PPIP5K2 (Inositol hexakisphosphate and diphosphoinositol-pentakisphosphate kinase), Sus scrofa [ENSSSCP00000023295]

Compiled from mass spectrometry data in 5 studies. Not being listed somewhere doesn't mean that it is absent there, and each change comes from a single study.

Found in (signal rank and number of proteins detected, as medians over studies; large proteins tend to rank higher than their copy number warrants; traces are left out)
* left ventricle; rank 1700 of 5000 (1 study)
* right ventricle; rank 1800 of 5000 (1 study)
* right atrium; rank 2300 of 5200 (1 study)
* left atrium; rank 2300 of 5200 (1 study)
* pancreatic ductal organoids; rank 3500 of 8300 (1 study)
* pituitary gland; rank 3200 of 6400 (1 study)
* pancreas; rank 3500 of 6500 (2 studies, 2900 to 4200)